CHLRE_02g091900v5 (Uncharacterized protein), Chlamydomonas reinhardtii

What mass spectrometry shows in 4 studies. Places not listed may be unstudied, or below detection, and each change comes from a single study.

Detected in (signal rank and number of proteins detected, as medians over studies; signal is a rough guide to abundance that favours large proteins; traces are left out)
* cultured cells: rank 3500 of 7400 (2 studies, 1700 to 5300)

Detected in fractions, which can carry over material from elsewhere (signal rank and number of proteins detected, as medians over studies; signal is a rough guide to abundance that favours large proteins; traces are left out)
* cultured cells, cilia: rank 80 of 820 (1 study)
* cilia: rank 220 of 1100 (1 study)

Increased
* stt7 knockout vs wild type — Chlamydomonas reinhardtii cells — 30× (n=4)